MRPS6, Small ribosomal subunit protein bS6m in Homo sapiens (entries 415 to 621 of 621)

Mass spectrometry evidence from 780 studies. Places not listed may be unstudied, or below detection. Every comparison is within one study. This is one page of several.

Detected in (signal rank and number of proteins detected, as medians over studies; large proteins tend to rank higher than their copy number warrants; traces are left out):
HFFF-TERT fibroblasts (Homo sapiens with Human betaherpesvirus 5) | rank 3900 of 7800 (1 study)
kidney tubulointerstitium | rank 3600 of 6800 (1 study)
retinal pigment epithelium | rank 3700 of 7100 (1 study)
SCaBER cells | rank 3300 of 5400 (1 study)
H9 embryonic stem cells | rank 3000 of 4600 (1 study)
MRC-5 cells (Homo sapiens with Simian adenovirus Y25 with Severe acute respiratory syndrome coronavirus 2) | rank 3400 of 5900 (1 study)
MRC-5 cells | rank 3400 of 5900 (1 study)
medulloblastoma tumor | rank 4100 of 8300 (1 study)
Mono-Mac-6 cells | rank 3500 of 6000 (1 study)
SKOV3-IP1 cells | rank 3600 of 6300 (1 study)
HaCaT cells (Homo sapiens with Human alphaherpesvirus 1) | rank 3700 of 6600 (1 study)
ML-2 cells | rank 3400 of 5800 (1 study)
bronchial epithelial cells | rank 3100 of 4600 (2 studies, 2400 to 3700)
Capan-2 cells | rank 3200 of 4900 (1 study)
HMy2.C1R cells | rank 4000 of 7700 (1 study)
lentoid bodies | rank 4200 of 8700 (1 study)
RC-K8 cells | rank 4000 of 7800 (1 study)
HFF-1 cells (Homo sapiens with Human betaherpesvirus 5) | rank 3300 of 5100 (1 study)
THP-1 macrophages (Homo sapiens with Vaccinia virus) | rank 3900 of 7200 (1 study)
TEX cells | rank 3800 of 6800 (1 study)
iPSC-derived astrocytes (Homo sapiens with JC polyomavirus) | rank 4000 of 7600 (1 study)
colon mucosa | rank 3100 of 4600 (2 studies, 2900 to 3400)
RS4;11 cells | rank 3600 of 5800 (1 study)
liver | rank 3700 of 6000 (4 studies, 3100 to 4800)
prefrontal cortex | rank 4400 of 8500 (1 study)
A673 cells | rank 3600 of 5900 (2 studies, 3300 to 3900)
bronchial epithelial cells (Homo sapiens with Severe acute respiratory syndrome coronavirus 2) | rank 3500 of 5400 (1 study)
A-498 cells | rank 4100 of 7400 (1 study)
bronchial epithelial cells (Homo sapiens with Severe acute respiratory syndrome-related coronavirus) | rank 3500 of 5400 (1 study)
COR-L24 cells | rank 4400 of 8500 (1 study)
PNT1A cells | rank 3500 of 5300 (1 study)
peripheral blood leukemia cells | rank 3600 of 5600 (3 studies, 3100 to 3900)
naive T cells | rank 3600 of 5400 (1 study)
melanoma | rank 4200 of 7300 (3 studies, 2700 to 4400)
MEL202 R625G-DEG cells | rank 4300 of 7900 (1 study)
A375R cells | rank 3700 of 5600 (1 study)
D283 Med cells | rank 4800 of 9600 (1 study)
UT-7 cells | rank 3700 of 5900 (1 study)
mesenchymal stem cells | rank 4100 of 6900 (2 studies, 4000 to 4100)
HFFF2 cells (Homo sapiens with Human betaherpesvirus 5) | rank 4100 of 6800 (1 study)
OVCAR-8 cells | rank 4000 of 6300 (2 studies, 3400 to 4500)
cervical squamous cell carcinoma cells | rank 4000 of 6300 (1 study)
KM12L4a cells | rank 3800 of 5600 (1 study)
umbilical vein endothelial cells | rank 4000 of 6200 (2 studies)
cerebral organoids | rank 4100 of 6500 (4 studies, 2700 to 5000)
K029A cells | rank 4100 of 6600 (1 study)
NCI-H1568 cells | rank 4400 of 7200 (1 study)
liver sinusoidal endothelial cells | rank 4300 of 6800 (1 study)
DKFZ-BT66 cells | rank 4000 of 5700 (1 study)
CD34+ hematopoietic stem/progenitor cells | rank 4400 of 7000 (1 study)
HFFF2 cells | rank 4300 of 6700 (1 study)
hippocampal graft (Homo sapiens with Mus musculus) | rank 4700 of 7600 (1 study)
osteosarcoma cells | rank 4500 of 7100 (1 study)
iPSC-derived retinal pigment epithelium | rank 4600 of 7600 (1 study)
hESC-derived organoids | rank 4500 of 7200 (1 study)
OECM-1 cells | rank 4400 of 6700 (1 study)
KBM-7 cells | rank 4700 of 7500 (1 study)
JJN-3 cells | rank 5200 of 8400 (1 study)
giant cell tumor of bone cells | rank 4800 of 7000 (1 study)
bone marrow mesenchymal stem cells | rank 4900 of 7100 (1 study)

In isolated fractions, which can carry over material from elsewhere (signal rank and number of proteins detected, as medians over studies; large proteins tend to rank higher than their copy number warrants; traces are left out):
K562 cells, mitochondria soluble fraction | rank 120 of 2200 (1 study)
HEK293T cells, mitoribosomes | rank 110 of 580 (1 study)
K562 cells, mitochondria | rank 330 of 3100 (1 study)
HEK293 cells, mitochondria | rank 370 of 3400 (5 studies, 190 to 580)
HEK293T cells, mitochondria | rank 360 of 2800 (3 studies, 160 to 690)
U2OS cells, mitochondria-enriched membranes | rank 600 of 3900 (1 study)
HAP1 cells, mitochondria | rank 550 of 2700 (1 study)
pancreatic cancer cell lines, nucleus | rank 660 of 2800 (1 study)
HD-MB03 cells, nucleus | rank 590 of 2200 (1 study)
U2OS cells, mitochondrial membranes | rank 780 of 3600 (1 study)
induced pluripotent stem cells, mitochondria-enriched membranes | rank 760 of 3300 (1 study)
HEK293 cells, nucleoplasm | rank 1000 of 3700 (2 studies, 910 to 1100)
HEK293F cells, microsomes | rank 1000 of 3500 (1 study)
SK-N-AS cells, plasma membrane | rank 1200 of 4400 (1 study)
IMR-90 cells, insoluble fraction | rank 1600 of 7300 (1 study)

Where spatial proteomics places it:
mitochondrion | U2OS cells, Flp-In 293 cells, MRC-5 cells, fibroblasts, HFFF2 cells, liver, HEK293 cells, iNeurons, iPSC-CMs, A549 cells

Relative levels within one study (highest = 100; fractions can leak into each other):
SK-BR-3 cells 100, BT-549 cells 81, HCC1569 cells 79, HCC1954 cells 76, down to HCC70 cells 57
HL-60 cells 100, SD-1 cells 88, PLB-985 cells 78, SIG-M5 cells 66, down to UT-7 cells 30
KYSE-270 cells 100, TT cells 61, SU.86.86 cells 56, COR-L24 cells 37
PH5CH hepatocytes 100, HepG2 cells 90, HuH-6 cells 88, SNU-182 cells 70, down to SNU-387 cells 47
PANC-1 cells 100, AsPC-1 cells 48, HPAC cells 22, MIA PaCa-2 cells 21, down to Panc 10.05 cells 3
PH5CH cells 100, HepG2 cells 91, Huh-6 cells 88, PH5CH-LTm cells 86, down to SNU-387 cells 47
fractions of MDA-MB-231 cells: motile vesicles 100, blebbisomes 72, large extracellular vesicles 9, small extracellular vesicles 2

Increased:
3D culture vs 2D adherent culture, control shGFP cells, in human A673 Ewing sarcoma cells: 1.3× (n=3)
EBV infection (2 days) vs uninfected, in primary B cells isolated from human peripheral blood and cultured: 1.5× (n=3)
EBV infection (4 days) vs uninfected, in primary B cells isolated from human peripheral blood and cultured: 2× (n=3)
EBV infection (7 days) vs uninfected, in primary B cells isolated from human peripheral blood and cultured: 2× (n=3)
EBV infection (14 days) vs uninfected, in primary B cells isolated from human peripheral blood and cultured: 1.8× (n=3)
EBV infection (28 days) vs uninfected, in primary B cells isolated from human peripheral blood and cultured: 1.8× (n=3)
ML-792 (SUMOi) vs DMSO, 24 h after induction, in chromatin fraction of human BLaER1 cells: 1.6× (n=3)
adipogenic differentiation (14 days) vs undifferentiated, in human bone marrow-derived mesenchymal stromal cells expanded in culture: 2.5× (n=5)
120 days of differentiation vs undifferentiated stem cells, in human neocortex-derived neuroepithelial stem cell cultures: 1.6× (n=2)
rosiglitazone vs solvent control, in adipocytes differentiated in culture from stromal vascular fraction cells of human subcutaneous adipose tissue: 4.8× (n=7)
HCMV infection (72 h) vs mock, in wild-type cells, in human HFF-1 foreskin fibroblasts: 1.8× (n=4)
HCMV infection (72 h) vs mock, in ZAP knockout cells, in human HFF-1 foreskin fibroblasts: 1.8× (n=4)
narciclasine (24 h) vs DMSO, in human HMC3 microglial cells: 1.7× (n=3)
Torin2 (24 h) vs DMSO, in human HMC3 microglial cells: 1.7× (n=3)
replicative senescent vs proliferative, in NP-40-insoluble fraction of human IMR90 lung fibroblasts: 1.6× (n=4)
DMAG-17 (3 days) vs untreated, in proliferative early-passage human IMR90 lung fibroblasts: 1.6× (n=3)
FAM134A/C double knockout vs wild type, in day-12 induced neurons derived from human H9 embryonic stem cells: 1.3× (n=3)
FAM134A/B/C triple knockout vs wild type, in day-12 induced neurons derived from human H9 embryonic stem cells: 1.6× (n=3)
FAM134A/B/C and TEX264 quadruple knockout vs wild type, in day-12 induced neurons derived from human H9 embryonic stem cells: 1.4× (n=3)
FAM134A/B/C, TEX264 and CCPG1 quintuple knockout vs wild type, in day-12 induced neurons derived from human H9 embryonic stem cells: 2.4× (n=3); this study has 2 more such comparisons
iPSC 201B7 vs parental dermal fibroblasts, in human induced pluripotent stem cells 201B7 vs human dermal fibroblasts HDF1388 in culture: 2.4× (n=3)
day 60 vs day 5 of maturation, cTnC D65A mutant, in human iPSC-derived cardiomyocytes: 2.4× (n=3)
day 7 of differentiation vs day 0 iPSCs, in human Ff-I01 iPSCs differentiated into hepatocyte-like cells in 2D culture: 1.5× (n=3)
day 13 of differentiation vs day 0 iPSCs, in human Ff-I01 iPSCs differentiated into hepatocyte-like cells in 2D culture: 1.5× (n=3)
day 17 of differentiation vs day 0 iPSCs, in human Ff-I01 iPSCs differentiated into hepatocyte-like cells in 2D culture: 2.5× (n=2)
day 21 of differentiation vs day 0 iPSCs, in human Ff-I01 iPSCs differentiated into hepatocyte-like cells in 2D culture: 1.5× (n=3)
chronic BRAF-inhibitor resistant vs parental, both DMSO-treated, in human K029A melanoma cells: 1.8× (n=3)
imatinib-resistant ImR vs parental K562, both drug-free, in human K562 chronic myeloid leukemia cells and their imatinib-resistant derivative ImR: 3.3× (n=4)
differentiation day 1 (24 h) vs proliferating myoblasts (day -1), in immortalized human KM155C25 skeletal muscle satellite cells: 1.7× (n=3)
differentiation day 3 (72 h) vs proliferating myoblasts (day -1), in immortalized human KM155C25 skeletal muscle satellite cells: 1.3× (n=3)
differentiation day 4 (96 h) vs proliferating myoblasts (day -1), in immortalized human KM155C25 skeletal muscle satellite cells: 1.4× (n=3)
hepatocellular carcinoma tumor vs adjacent non-tumor tissue, in liver tissue from patients with hepatocellular carcinoma: 1.6× (n=124)
hepatocellular carcinoma tumor vs adjacent non-tumorous liver, in immune cell-depleted cell pellets (tumor, hepatocyte and stromal cells) from liver tissue of patients with hepatocellular carcinoma: 2.5× (n=29)
MALAT1 knockdown vs negative control, in human LM3 hepatocellular carcinoma cells: quantified only in MALAT1 knockdown (n=3)
LNCaP prostate cancer cells vs benign RWPE-1 cells, both in MEM, in human LNCaP prostate cancer cells vs human RWPE-1 benign prostate epithelial cells: 1.6× (n=3)
tamoxifen-resistant (TAMR) vs parental, both serum-starved and unstimulated, in human MCF7 breast cancer cells: 1.6× (n=3)
palbociclib (7 days) vs DMSO, serum-free medium for the last 24 h, in human MDA-MB-231 breast cancer cells: 1.4× (n=3)
doxycycline-induced EWSR1-FLI1 knockdown vs untreated, in human MHH-ES-1 Ewing sarcoma cells with doxycycline-inducible EWSR1-FLI1 shRNA: 1.6× (n=3)
500 nM brequinar (7 days) vs DMSO, in human PaTu-8902 pancreatic cancer cells: 1.4× (n=3)
etoposide-resistant WERI-ETOR vs parental WERI-RB1, in human WERI-RB1 retinoblastoma cells: 1.6× (n=5)

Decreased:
LPS (24 h) vs untreated, in differentiated polarized monolayers of human ARPE-19 cells: 1.6× (n=3)
triple-negative breast tumor vs matched adjacent non-tumor tissue, in surgically resected breast tissue from patients with triple-negative breast cancer: 1.6× (n=9)
BT-549 triple-negative breast cancer cells vs non-tumorigenic MCF-10A cells, in human BT-549 breast cancer cells vs human MCF-10A breast epithelial cells: 3.3× (n=9)
SARS-CoV-2 infection (24 h) vs mock, in human Calu-3 cells: 1.3× (n=3)
IMT1 (96 h) vs untreated, in cultured human cancer cells: 1.6× (n=5)
hESC-macrophage engraftment vs no macrophages, day 14, in engineered cardiac microtissues from human embryonic stem cell-derived cardiomyocytes and fibroblasts: 1.7× (n=9)
day 43 vs day 0 of differentiation, in human cerebral organoids derived from stem cells: 1.5× (n=4)
day 70 vs day 0 of differentiation, in human cerebral organoids derived from stem cells: 1.9× (n=4)
day 120 vs day 0 of differentiation, in human cerebral organoids derived from stem cells: 2.2× (n=4)
inflamed Crohn's disease vs non-IBD control, in colon mucosa from surgical resections of humans: 3× (n=8)
embryoid bodies vs iPSCs, in embryoid bodies differentiated from human hi12 iPSCs vs human hi12 induced pluripotent stem cells: 1.4× (n=3)
polychromatophilic stage vs late basophilic stage, in FACS-sorted erythroid cells from in vitro differentiation of human CD34+ hematopoietic stem and progenitor cells: 1.6× (n=4)
GTPBP8 knockout vs wild type, in mitochondria isolated from human HEK293 cells: 1.9× (n=3)
MFN2 knockout vs wild type, in human HEK293 cells: 1.6× (n=5)
COX6B1 knockout vs wild type, in human HEK293 cells: 2.4× (n=3)
ATP5F1B knockout vs wild type, in human HEK293 cells: 2.2× (n=3)
doxycycline-induced AFG3L2 E408Q vs uninduced (DMSO), in human HEK cells with inducible His-tagged AFG3L2: 1.6× (n=5)
DMAC1 knockout vs wild type, in human HEK293T cells: 1.5× (n=3)
HNF4A DNA-binding domain deletion vs wild type, at day 9, in hepatic progenitor cells (day 9 of differentiation) derived from human embryonic stem cells: 1.7× (n=4)
day 2 vs day 0 of neuronal differentiation, in H9 human embryonic stem cells differentiating into induced neurons by NGN2 induction: 1.4× (n=2)
day 4 vs day 0 of neuronal differentiation, in H9 human embryonic stem cells differentiating into induced neurons by NGN2 induction: 1.3× (n=2)
day 6 vs day 0 of neuronal differentiation, in H9 human embryonic stem cells differentiating into induced neurons by NGN2 induction: 1.4× (n=2)
day 8 vs day 0 of neuronal differentiation, in H9 human embryonic stem cells differentiating into induced neurons by NGN2 induction: 1.5× (n=2); this study has 2 more such comparisons
day 17 of differentiation vs day 0, in human induced pluripotent stem cells differentiated into keratinocytes in culture: 1.6× (n=5)
ATP6V1E1 knockdown vs non-targeting control, in lysosomes isolated by Lyso-IP from human K562 CRISPRi cells (total lysosomal extract): 1.4× (n=3)
day 15 of differentiation vs day 0, wild type, in human LUHMES cells differentiated towards neurons in culture: 2.5× (n=3)
TGF-β1 (10 days) vs untreated, in human MCF10A cells: 1.4× (n=2)
TR-57 (150 nM, 48 h) vs DMSO vehicle, in human MDA-MB-231 triple-negative breast cancer cells: 3.5× (n=11)
MDA-MB-231 triple-negative breast cancer cells vs non-tumorigenic MCF-10A cells, in human MDA-MB-231 breast cancer cells vs human MCF-10A breast epithelial cells: 5× (n=9)
day 21 neural stem cells vs day 0 iPSCs, in 3D neural stem cell spheroids derived from human SBAD2 iPSCs by neural induction vs human SBAD2 induced pluripotent stem cells: 1.6× (n=5)
BCL2 inhibitor (72 h) vs DMSO, in human high-grade serous ovarian cancer cells: 3.1× (n=3)
day 3 vs day 0 of neuronal induction, 2D culture, in human ReNcell neural stem cells differentiated into neurons: 1.5× (n=2)
day 8 vs day 0 of neuronal induction, 2D culture, in human ReNcell neural stem cells differentiated into neurons: 1.9× (n=2)
day 8 vs day 0 of neuronal induction, 3D culture, in human ReNcell neural stem cells differentiated into neurons: 1.5× (n=2)
day 18 vs day 0 of neuronal induction, 3D culture, in human ReNcell neural stem cells differentiated into neurons: 1.6× (n=2)
10 µM TBBPA vs DMSO (8 days), in in vitro differentiated human SGBS adipocytes: 1.5× (n=4)
1 nM R1881 for 28 h vs DMSO, in human VCaP prostate cancer cells after 2 days in hormone-deprived medium: 1.5× (n=3)

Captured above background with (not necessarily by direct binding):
TRIM25-R54P vs no TRIM25 (knockout), 32 h after Sindbis virus infection, in TRIM25 co-immunoprecipitations from TRIM25-knockout human 293T cells with doxycycline-inducible TRIM25: 3.5× (n=3)
GFP-ELOF1 pull-down vs GFP alone, untreated, in GFP pull-downs from chromatin-enriched fractions of human cells: 3.6× (n=4)
mutant GFP-ELOF1 pull-down vs GFP alone, untreated, in GFP pull-downs from chromatin-enriched fractions of human cells: 5.5× (n=4)
Sid bait pull-down vs resin without bait, untreated cells, in Sid-bait resin pull-downs from human cultured cells: quantified only in untreated, Sid (n=3)
Sid bait pull-down vs resin without bait, monensin-treated cells, in Sid-bait resin pull-downs from human cultured cells: quantified only in monensin, Sid (n=3)
RAF1-TurboID vs GFP-TurboID, both in full medium, in streptavidin pull-downs of biotinylated proteins from human cells with doxycycline-inducible TurboID fusions: 2.4× (n=3)
RAF1-TurboID vs GFP-TurboID, both serum starved for 20 h, in streptavidin pull-downs of biotinylated proteins from human cells with doxycycline-inducible TurboID fusions: 5.4× (n=3)
RAF1-TurboID vs GFP-TurboID, both amino acid starved for 30 min, in streptavidin pull-downs of biotinylated proteins from human cells with doxycycline-inducible TurboID fusions: 2.2× (n=3)
RAF1 K375M-TurboID vs GFP-TurboID, both in full medium, in streptavidin pull-downs of biotinylated proteins from human cells with doxycycline-inducible TurboID fusions: 3× (n=3); this study has 5 more such comparisons
FLAG-DICER pull-down vs empty vector pull-down, both with control siRNA, in anti-FLAG pull-downs from human cultured cells: quantified only in DICER siCTRL (n=3)
RING1B pull-down vs IgG control, cycling cells, in anti-RING1B pull-downs from human fibroblasts vs anti-IgG pull-downs from human fibroblasts: quantified only in Cycling RING1B (n=3)
RING1B pull-down vs IgG control, quiescent cells, in anti-RING1B pull-downs from human fibroblasts vs anti-IgG pull-downs from human fibroblasts: quantified only in Quiescent RING1B (n=3)
PTBP1 decoy oligonucleotide pull-down vs scrambled oligonucleotide pull-down, in biotinylated RNA oligonucleotide pull-downs from nuclear extract of human HEK293 cells: 4.5× (n=3)
KAT6A wild-type pull-down vs GFP alone, in anti-FLAG pull-downs from human HEK293 cells stably expressing FLAG-HA-tagged proteins: quantified only in KAT6A wild-type (n=2)
KAT6A WH1 KQ-AA mutant pull-down vs GFP alone, in anti-FLAG pull-downs from human HEK293 cells stably expressing FLAG-HA-tagged proteins: quantified only in KAT6A WH1 mutant (n=3)
COX4-FLAG pull-down vs untagged control, in anti-FLAG pull-downs from human HEK293 cells: 2.5× (n=3)
GTPBP8 S124A-BirA* vs mitochondrial targeting sequence-BirA* control, in streptavidin pull-downs of biotinylated proteins from mitochondria of human HEK293 Flp-In T-REx cells expressing BirA* fusions: 2.7× (n=3)
MTS-APEX2 labelling pull-down vs negative control, in streptavidin pull-downs of biotin-labelled proteins from human HEK293 cells expressing mitochondrial matrix-targeted APEX2: quantified only in MTS-APEX2 (n=3)
eGFP-FAN1 pull-down vs parental cells without GFP-FAN1, in GFP-Trap pull-downs from nuclear-enriched extracts of human HEK293 Flp-In T-REx cells: quantified only in eGFP-FAN1 bait (n=4)
AMP-Rlig1 pull-down vs bead control, unstressed cells, in pull-downs with recombinant AMP-Rlig1 from lysates of human HEK293 Rlig1-knockout cells vs pull-downs with beads alone from lysates of human HEK293 Rlig1-knockout cells: 7.3× (n=3)
K57A-Rlig1 pull-down vs bead control, unstressed cells, in pull-downs with recombinant K57A-Rlig1 from lysates of human HEK293 Rlig1-knockout cells vs pull-downs with beads alone from lysates of human HEK293 Rlig1-knockout cells: 4.7× (n=3)
AMP-Rlig1 pull-down vs bead control, menadione-treated cells, in pull-downs with recombinant AMP-Rlig1 from lysates of human HEK293 Rlig1-knockout cells vs pull-downs with beads alone from lysates of human HEK293 Rlig1-knockout cells: 8.5× (n=3)
K57A-Rlig1 pull-down vs bead control, menadione-treated cells, in pull-downs with recombinant K57A-Rlig1 from lysates of human HEK293 Rlig1-knockout cells vs pull-downs with beads alone from lysates of human HEK293 Rlig1-knockout cells: 5.5× (n=3)
anti-SSBP1 antibody vs control IgG, in antibody-guided proximity-labeling pull-downs from human HEK293T cells: quantified only in SSBP1 antibody (n=3)
anti-TOMM20 antibody vs control IgG, in antibody-guided proximity-labeling pull-downs from human HEK293T cells: 5.9× (n=3)
H1.2 pull-down vs empty beads, in Strep-Tactin pull-downs from human HEK293T cell lysate: 25× (n=3)
H1.2 pull-down vs beads only, in Strep-tag pull-downs from human HEK293T cell lysate with recombinant H1.2 bait vs Strep-tag pull-downs from human HEK293T cell lysate with no bait protein: 69× (n=3)
LCA5 pull-down vs RAF1 control pull-down, in TTC30A/B double knockout cells, in Strep/FLAG-tag pull-downs from human HEK293T cells: 2.6× (n=4)
CEP70 CC1-2 fragment pull-down vs RAF1 control pull-down, in anti-FLAG pull-downs from human HEK293T cells transfected with N-terminal Strep-Flag-tagged constructs: 2.6× (n=6)
HA-PRRC2B long pull-down vs HA-mCherry control, in anti-HA pull-downs from human HEK293T cells transiently expressing HA-tagged proteins: quantified only in PRRC2B long (n=4)
Flag-YTHDC1 pull-down vs empty vector pull-down, in anti-FLAG pull-downs from human HEK293T cells: 5.1× (n=3)
HA-tagged IGF2BP2 pull-down vs empty-vector control pull-down, mock-infected, in anti-HA pull-downs from human Huh7.5 hepatoma cells: quantified only in IGF2BP2 mock (n=5)
HA-tagged IGF2BP2 pull-down vs empty-vector control pull-down, Zika virus-infected, in anti-HA pull-downs from human Huh7.5 hepatoma cells: quantified only in IGF2BP2 ZIKV (n=5)
SRSF7-GFP pull-down vs GFP alone, both with DMSO-free untreated cells, in anti-GFP pull-downs from human MDA-MB-231 cells expressing SRSF7-GFP vs anti-GFP pull-downs from human MDA-MB-231 cells expressing GFP: 5.9× (n=4)
FLAG-CT45 pull-down vs FLAG alone, in anti-FLAG pull-downs from human OVCAR5 cells: 2.6× (n=3)
FLAG-MRG15 wild type pull-down vs empty vector, no UV, in anti-FLAG pull-downs from human U2OS cells overexpressing N-terminally FLAG-tagged constructs: quantified only in WT no UV (n=2)
FLAG-MRG15 wild type pull-down vs empty vector, 1 h after UV, in anti-FLAG pull-downs from human U2OS cells overexpressing N-terminally FLAG-tagged constructs: quantified only in WT UV (n=2)

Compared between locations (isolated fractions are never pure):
membrane/organelle fraction vs cytosol, resting cells, in Homo sapiens CD4+ T cells: 7.3× higher (n=3)
fibroblasts vs iPSCs, in Homo sapiens: 1.5× lower (n=3)
foreskin fibroblasts vs H9 embryonic stem cells, in Homo sapiens: 1.6× lower (n=3)
foreskin fibroblasts vs HS980 embryonic stem cells, in Homo sapiens: 1.6× lower (n=3)
microsomes vs cell lysate, in human HEK293T cells expressing cleavable epitope-tagged SEC61b: 1.4× lower (n=3)
liver sinusoidal endothelial cells vs hepatocytes, in Homo sapiens: 3.1× lower (n=3)
MoVes vs small EVs, in extracellular vesicles from human MDA-MB-231 breast cancer cells: 44× higher (n=3)
nucleus vs whole cell input, in human neural stem cells: 1.6× lower (n=4)
nucleus vs cytosol, in human neural stem cells: 1.5× lower (n=4)
hSYN1::dTomato+ neurons vs SOX2::EGFP+ progenitors at day 90, in Homo sapiens: 1.3× higher (n=3)